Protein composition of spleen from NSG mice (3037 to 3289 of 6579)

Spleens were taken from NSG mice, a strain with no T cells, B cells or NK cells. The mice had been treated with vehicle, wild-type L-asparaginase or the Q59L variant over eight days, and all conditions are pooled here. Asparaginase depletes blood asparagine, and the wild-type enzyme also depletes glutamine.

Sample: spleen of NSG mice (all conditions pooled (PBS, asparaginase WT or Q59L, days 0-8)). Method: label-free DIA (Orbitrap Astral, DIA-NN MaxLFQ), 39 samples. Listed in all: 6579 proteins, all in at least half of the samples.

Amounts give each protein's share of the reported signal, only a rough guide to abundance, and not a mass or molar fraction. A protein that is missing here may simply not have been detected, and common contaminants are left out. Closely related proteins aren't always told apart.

rank,symbol,protein_name,abundance (ppm),detected_in
3037,Gtf2f1,General transcription factor IIF subunit 1,46,39/39
3038,Polr1c,DNA-directed RNA polymerases I and III subunit RPAC1,46,39/39
3039,Exosc9,Exosome complex component RRP45,46,39/39
3040,Marcksl1,MARCKS-related protein,46,39/39
3041,Slc33a1,Acetyl-coenzyme A transporter 1,46,35/39
3042,Lpcat1,Lysophosphatidylcholine acyltransferase 1,46,37/39
3043,Commd7,COMM domain-containing protein 7,46,39/39
3044,Prph,Peripherin,46,35/39
3045,Serpinf1,Pigment epithelium-derived factor,46,39/39
3046,Prkg1,cGMP-dependent protein kinase 1,46,39/39
3047,Hdgfl2,Hepatoma-derived growth factor-related protein 2,46,39/39
3048,Asf1b,Histone chaperone ASF1B,46,31/39
3049,Fmnl3,Formin-like protein 3,46,38/39
3050,Ascc2,Activating signal cointegrator 1 complex subunit 2,46,38/39
3051,Anapc2,Anaphase-promoting complex subunit 2,46,38/39
3052,Dbh,Dopamine beta-hydroxylase,46,31/39
3053,Mrpl39,Large ribosomal subunit protein mL39,46,39/39
3054,Luc7l,Putative RNA-binding protein Luc7-like 1,46,34/39
3055,Gpat4,Glycerol-3-phosphate acyltransferase 4,46,25/39
3056,Capg,Macrophage-capping protein,46,37/39
3057,Mrps5,Small ribosomal subunit protein uS5m,46,39/39
3058,Slc38a10,Solute carrier family 38 member 10,46,39/39
3059,Dock1,Dedicator of cytokinesis protein 1,46,39/39
3060,Wdfy3,WD repeat and FYVE domain-containing protein 3,46,39/39
3061,Isca2,"Iron-sulfur cluster assembly 2 homolog, mitochondrial",45,33/39
3062,Lsm8,U6 snRNA-associated Sm-like protein LSm8,45,39/39
3063,Rnf40,E3 ubiquitin-protein ligase BRE1B,45,39/39
3064,Ankrd13a,Ankyrin repeat domain-containing protein 13A,45,39/39
3065,Gale,UDP-glucose 4-epimerase,45,37/39
3066,Mcpt4,Mast cell protease 4,45,37/39
3067,Wdr44,WD repeat-containing protein 44,45,39/39
3068,Ppp2r5c,Serine/threonine-protein phosphatase 2A 56 kDa regulatory subunit gamma isoform,45,39/39
3069,Parp2,Poly [ADP-ribose] polymerase 2,45,37/39
3070,Llgl1,Lethal(2) giant larvae protein homolog 1,45,39/39
3071,Ctss,Cathepsin S,45,39/39
3072,Golga4,Golgin subfamily A member 4,45,39/39
3073,Lsm12,Protein LSM12,45,38/39
3074,Cyb5r4,Cytochrome b5 reductase 4,45,35/39
3075,Supv3l1,"ATP-dependent RNA helicase SUPV3L1, mitochondrial",45,36/39
3076,Hspa12b,Heat shock 70 kDa protein 12B,45,39/39
3077,Ube4b,Ubiquitin conjugation factor E4 B,45,39/39
3078,Mrpl38,Large ribosomal subunit protein mL38,45,37/39
3079,Ammecr1,Nuclear protein AMMECR1,45,34/39
3080,Acad10,Acyl-CoA dehydrogenase family member 10,45,39/39
3081,Sparc,SPARC,45,37/39
3082,Med24,Mediator of RNA polymerase II transcription subunit 24,45,38/39
3083,Abcb1a,ATP-dependent translocase ABCB1,45,39/39
3084,Diaph2,Protein diaphanous homolog 2,45,39/39
3085,Tmcc3,Transmembrane and coiled-coil domain protein 3,45,29/39
3086,Tnpo2,Transportin-2,45,39/39
3087,Rhot2,Mitochondrial Rho GTPase 2,45,38/39
3088,Xrcc1,DNA repair protein XRCC1,45,39/39
3089,Dnph1,5-hydroxymethyl-dUMP N-hydrolase,45,38/39
3090,Creb1,Cyclic AMP-responsive element-binding protein 1,45,39/39
3091,Mia3,Transport and Golgi organization protein 1 homolog,45,39/39
3092,Ndufa2,NADH dehydrogenase [ubiquinone] 1 alpha subcomplex subunit 2,45,35/39
3093,Rtf1,RNA polymerase-associated protein RTF1 homolog,45,39/39
3094,Rpl22l1,Ribosomal protein eL22-like 1,45,39/39
3095,Sqstm1,Sequestosome-1,45,39/39
3096,Fbn1,Fibrillin-1,45,34/39
3097,Bst2,Bone marrow stromal antigen 2,45,37/39
3098,Dus3l,tRNA-dihydrouridine(47) synthase [NAD(P)(+)]-like,45,39/39
3099,St3gal1,"CMP-N-acetylneuraminate-beta-galactosamide-alpha-2,3-sialyltransferase 1",45,36/39
3100,Armc8,Armadillo repeat-containing protein 8,45,39/39
3101,Lpcat2,Lysophosphatidylcholine acyltransferase 2,45,39/39
3102,Gpcpd1,Glycerophosphocholine phosphodiesterase GPCPD1,45,39/39
3103,Tom1l1,TOM1-like protein 1,45,39/39
3104,Dnajc8,DnaJ homolog subfamily C member 8,45,39/39
3105,Stag1,Cohesin subunit SA-1,45,39/39
3106,Nos3,Nitric oxide synthase 3,45,35/39
3107,Cd9,CD9 antigen,45,36/39
3108,Pdpk1,3-phosphoinositide-dependent protein kinase 1,45,39/39
3109,Tfip11,Tuftelin-interacting protein 11,45,39/39
3110,Prp4k,Serine/threonine-protein kinase PRP4 homolog,44,39/39
3111,Nfkb1,Nuclear factor NF-kappa-B p105 subunit,44,39/39
3112,Dtx3l,E3 ubiquitin-protein ligase DTX3L,44,39/39
3113,Irf9,Interferon regulatory factor 9,44,39/39
3114,Ppig,Peptidyl-prolyl cis-trans isomerase G,44,34/39
3115,Wdr37,WD repeat-containing protein 37,44,39/39
3116,Pbk,Lymphokine-activated killer T-cell-originated protein kinase,44,38/39
3117,Galns,N-acetylgalactosamine-6-sulfatase,44,39/39
3118,Dglucy,"D-glutamate cyclase, mitochondrial",44,39/39
3119,Strn4,Striatin-4,44,39/39
3120,Cdc27,Cell division cycle protein 27 homolog,44,37/39
3121,Rpap3,RNA polymerase II-associated protein 3,44,39/39
3122,Dhx30,ATP-dependent RNA helicase DHX30,44,39/39
3123,Man1a1,"Mannosyl-oligosaccharide 1,2-alpha-mannosidase IA",44,35/39
3124,Ddah1,"N(G),N(G)-dimethylarginine dimethylaminohydrolase 1",44,38/39
3125,Stub1,E3 ubiquitin-protein ligase CHIP,44,36/39
3126,Stx18,Syntaxin-18,44,37/39
3127,Srsf11,Serine and arginine-rich splicing factor 11,44,37/39
3128,Hgsnat,Heparan-alpha-glucosaminide N-acetyltransferase,44,38/39
3129,Gnl2,Nucleolar GTP-binding protein 2,44,38/39
3130,Psmb9,Proteasome subunit beta type-9,44,39/39
3131,Trappc12,Trafficking protein particle complex subunit 12,44,39/39
3132,Alg2,"Alpha-1,3/1,6-mannosyltransferase ALG2",44,39/39
3133,Gyg1,Glycogenin-1,44,38/39
3134,Parp3,Protein mono-ADP-ribosyltransferase PARP3,44,39/39
3135,Cab39l,Calcium-binding protein 39-like,44,37/39
3136,Ppm1h,Protein phosphatase 1H,44,39/39
3137,Serpind1,Heparin cofactor 2,44,39/39
3138,Washc4,WASH complex subunit 4,44,38/39
3139,Rasa1,Ras GTPase-activating protein 1,44,39/39
3140,Pkhd1l1,Fibrocystin-L,44,34/39
3141,Rab8a,Ras-related protein Rab-8A,44,39/39
3142,Ppcs,Phosphopantothenate--cysteine ligase,44,39/39
3143,Chlsn,Cholesin,44,39/39
3144,Pold3,DNA polymerase delta subunit 3,44,39/39
3145,Kif2c,Kinesin-like protein KIF2C,44,38/39
3146,Wdr6,tRNA (34-2'-O)-methyltransferase regulator WDR6,44,39/39
3147,Dcun1d1,DCN1-like protein 1,44,39/39
3148,Nudt9,"ADP-ribose pyrophosphatase, mitochondrial",44,39/39
3149,Lrrc8a,Volume-regulated anion channel subunit LRRC8A,44,38/39
3150,Cntfr,Ciliary neurotrophic factor receptor subunit alpha,44,39/39
3151,Pum1,Pumilio homolog 1,44,39/39
3152,Mroh1,Maestro heat-like repeat-containing protein family member 1,44,39/39
3153,Ints1,Integrator complex subunit 1,44,39/39
3154,Arap3,"Arf-GAP with Rho-GAP domain, ANK repeat and PH domain-containing protein 3",44,35/39
3155,Cog1,Conserved oligomeric Golgi complex subunit 1,44,39/39
3156,Pip5k1c,Phosphatidylinositol 4-phosphate 5-kinase type-1 gamma,44,38/39
3157,Icam2,Intercellular adhesion molecule 2,44,39/39
3158,Nucb2,Nucleobindin-2,44,39/39
3159,Smpdl3a,Cyclic GMP-AMP phosphodiesterase SMPDL3A,44,39/39
3160,Wdr11,WD repeat-containing protein 11,44,39/39
3161,Setd7,Histone-lysine N-methyltransferase SETD7,44,38/39
3162,Trim56,E3 ubiquitin-protein ligase TRIM56,44,38/39
3163,Clta,Clathrin light chain A,44,38/39
3164,Arhgap18,Rho GTPase-activating protein 18,44,39/39
3165,Snw1,SNW domain-containing protein 1,43,39/39
3166,Nudt16,U8 snoRNA-decapping enzyme,43,39/39
3167,Tmod1,Tropomodulin-1,43,39/39
3168,Plcl2,Inactive phospholipase C-like protein 2,43,39/39
3169,Ufc1,Ubiquitin-fold modifier-conjugating enzyme 1,43,36/39
3170,Arhgef12,Rho guanine nucleotide exchange factor 12,43,39/39
3171,Ormdl1,ORM1-like protein 1,43,36/39
3172,Pgk2,Phosphoglycerate kinase 2,43,26/39
3173,Sdf2l1,Stromal cell-derived factor 2-like protein 1,43,37/39
3174,Zpr1,Zinc finger protein ZPR1,43,39/39
3175,Mtmr6,"Phosphatidylinositol-3,5-bisphosphate 3-phosphatase MTMR6",43,39/39
3176,Exoc1,Exocyst complex component 1,43,39/39
3177,Arid1a,AT-rich interactive domain-containing protein 1A,43,39/39
3178,Mettl26,Methyltransferase-like 26,43,39/39
3179,Trpv2,Transient receptor potential cation channel subfamily V member 2,43,39/39
3180,Hspa13,Heat shock 70 kDa protein 13,43,38/39
3181,Nxf1,Nuclear RNA export factor 1,43,39/39
3182,Jup,Junction plakoglobin,43,39/39
3183,Txndc12,Thioredoxin domain-containing protein 12,43,39/39
3184,Gng10,Guanine nucleotide-binding protein G(I)/G(S)/G(O) subunit gamma-10,43,37/39
3185,Slc27a1,Long-chain fatty acid transport protein 1,43,33/39
3186,Gulp1,PTB domain-containing engulfment adapter protein 1,43,39/39
3187,Krt7,"Keratin, type II cytoskeletal 7",43,39/39
3188,Ppip5k2,Inositol hexakisphosphate and diphosphoinositol-pentakisphosphate kinase 2,43,39/39
3189,Anks1a,Ankyrin repeat and SAM domain-containing protein 1A,43,39/39
3190,Cyp2d22,Cytochrome P450,43,38/39
3191,Mta3,Metastasis-associated protein MTA3,43,39/39
3192,Apobec3,DNA dC->dU-editing enzyme APOBEC-3,43,36/39
3193,Tecpr1,Tectonin beta-propeller repeat-containing protein 1,43,38/39
3194,Lgals8,Galectin-8,43,38/39
3195,Akap1,"A-kinase anchor protein 1, mitochondrial",43,39/39
3196,Mapt,Microtubule-associated protein tau,43,34/39
3197,Dmxl1,DmX-like protein 1,43,39/39
3198,Jagn1,Protein jagunal homolog 1,43,39/39
3199,Tmem126a,Transmembrane protein 126A,43,38/39
3200,Chi3l1,Chitinase-3-like protein 1,43,39/39
3201,Micall2,MICAL-like protein 2,43,39/39
3202,Akr1e2,"1,5-anhydro-D-fructose reductase",43,37/39
3203,Trir,Telomerase RNA component interacting RNase,43,36/39
3204,Lmf2,Lipase maturation factor 2,43,39/39
3205,Sod3,Extracellular superoxide dismutase [Cu-Zn],43,38/39
3206,C9,Complement component C9,43,34/39
3207,Mbl2,Mannose-binding protein C,43,39/39
3208,Cd14,Monocyte differentiation antigen CD14,43,39/39
3209,Polr2h,"DNA-directed RNA polymerases I, II, and III subunit RPABC3",43,36/39
3210,Fam114a2,Protein FAM114A2,43,39/39
3211,Ythdc2,3'-5' RNA helicase YTHDC2,43,39/39
3212,Hmcn1,Hemicentin-1,43,38/39
3213,Eif2b2,Translation initiation factor eIF2B subunit beta,43,38/39
3214,Wdr5,WD repeat-containing protein 5,43,38/39
3215,Plxna1,Plexin-A1,43,39/39
3216,Tspan14,Tetraspanin-14,43,38/39
3217,Nrp1,Neuropilin-1,43,39/39
3218,Mrpl47,Large ribosomal subunit protein uL29m,43,39/39
3219,Ptges2,Prostaglandin E synthase 2,43,38/39
3220,Cmah,Cytidine monophosphate-N-acetylneuraminic acid hydroxylase,43,38/39
3221,Hbs1l,HBS1-like protein,43,38/39
3222,Erh,Enhancer of rudimentary homolog,43,38/39
3223,Cnrip1,CB1 cannabinoid receptor-interacting protein 1,43,28/39
3224,Ltn1,E3 ubiquitin-protein ligase listerin,43,39/39
3225,Vps52,Vacuolar protein sorting-associated protein 52 homolog,43,39/39
3226,Magt1,Dolichyl-diphosphooligosaccharide--protein glycosyltransferase subunit MAGT1,43,39/39
3227,Babam1,BRISC and BRCA1-A complex member 1,42,38/39
3228,Cd84,SLAM family member 5,42,39/39
3229,Prrc2c,Protein PRRC2C,42,39/39
3230,Tjp2,Tight junction protein 2,42,39/39
3231,Cdh5,Cadherin-5,42,39/39
3232,Strip1,Striatin-interacting protein 1,42,39/39
3233,Lrba,Lipopolysaccharide-responsive and beige-like anchor protein,42,39/39
3234,Sik3,Serine/threonine-protein kinase SIK3,42,39/39
3235,Amfr,E3 ubiquitin-protein ligase AMFR,42,33/39
3236,Trip10,Cdc42-interacting protein 4,42,38/39
3237,Cdc42ep1,Cdc42 effector protein 1,42,38/39
3238,Bysl,Bystin,42,39/39
3239,Pbrm1,Protein polybromo-1,42,39/39
3240,Stk39,STE20/SPS1-related proline-alanine-rich protein kinase,42,33/39
3241,Rab10,Ras-related protein Rab-10,42,39/39
3242,Cog4,Conserved oligomeric Golgi complex subunit 4,42,39/39
3243,Pip4k2b,Phosphatidylinositol 5-phosphate 4-kinase type-2 beta,42,37/39
3244,Acad8,"Isobutyryl-CoA dehydrogenase, mitochondrial",42,38/39
3245,Mbd2,Methyl-CpG-binding domain protein 2,42,39/39
3246,Myd88,Myeloid differentiation primary response protein MyD88,42,39/39
3247,Mgl2,Macrophage galactose N-acetyl-galactosamine specific lectin 2,42,35/39
3248,Afg3l1,Mitochondrial inner membrane m-AAA protease component AFG3L1,42,38/39
3249,Nudt14,Uridine diphosphate glucose pyrophosphatase NUDT14,42,39/39
3250,Gigyf2,GRB10-interacting GYF protein 2,42,39/39
3251,Vamp7,Vesicle-associated membrane protein 7,42,39/39
3252,Znf638,Zinc finger protein 638,42,39/39
3253,Uckl1,Uridine-cytidine kinase-like 1,42,39/39
3254,Cip2a,Protein CIP2A,42,38/39
3255,Nbas,Neuroblastoma amplified sequence,42,39/39
3256,Mrpl28,Large ribosomal subunit protein bL28m,42,36/39
3257,Ybx1,Y-box-binding protein 1,42,39/39
3258,Q8C5K5,Uncharacterized protein CXorf38 homolog,42,37/39
3259,Nolc1,Nucleolar and coiled-body phosphoprotein 1,42,39/39
3260,Snta1,Alpha-1-syntrophin,42,39/39
3261,Erlin1,Erlin-1,42,39/39
3262,Snx17,Sorting nexin-17,42,39/39
3263,Tpcn1,Two pore calcium channel protein 1,42,38/39
3264,Ints7,Integrator complex subunit 7,42,39/39
3265,Noc2l,Nucleolar complex protein 2 homolog,42,39/39
3266,Mfn2,Mitofusin-2,42,39/39
3267,Hat1,Histone acetyltransferase type B catalytic subunit,42,36/39
3268,Enpp1,Ectonucleotide pyrophosphatase/phosphodiesterase family member 1,42,39/39
3269,Mapre2,Microtubule-associated protein RP/EB family member 2,42,39/39
3270,Rfk,Riboflavin kinase,42,37/39
3271,Arhgap9,ArhGAP9,42,39/39
3272,Ubap2,Ubiquitin-associated protein 2,42,36/39
3273,Champ1,Chromosome alignment-maintaining phosphoprotein 1,42,39/39
3274,Camp,Cathelicidin antimicrobial peptide,41,36/39
3275,Fhip2a,FHF complex subunit HOOK interacting protein 2A,41,39/39
3276,Hfe,Hereditary hemochromatosis protein homolog,41,38/39
3277,Tha1,L-threonine aldolase,41,38/39
3278,Smarcc1,SWI/SNF complex subunit SMARCC1,41,39/39
3279,Naprt,Nicotinate phosphoribosyltransferase,41,39/39
3280,Gm12250,Interferon-gamma-inducible GTPase 10,41,39/39
3281,Cggbp1,CGG triplet repeat-binding protein 1,41,39/39
3282,Usp31,ubiquitinyl hydrolase 1,41,29/39
3283,Ssh3,Protein phosphatase Slingshot homolog 3,41,36/39
3284,Mrps30,Large ribosomal subunit protein mL65,41,39/39
3285,Kyat3,Kynurenine--oxoglutarate transaminase 3,41,39/39
3286,Pcif1,mRNA (2'-O-methyladenosine-N(6)-)-methyltransferase,41,39/39
3287,Col15a1,Collagen alpha-1(XV) chain,41,38/39
3288,Tbc1d10a,TBC1 domain family member 10A,41,39/39
3289,Fcgrt,IgG receptor FcRn large subunit p51,41,39/39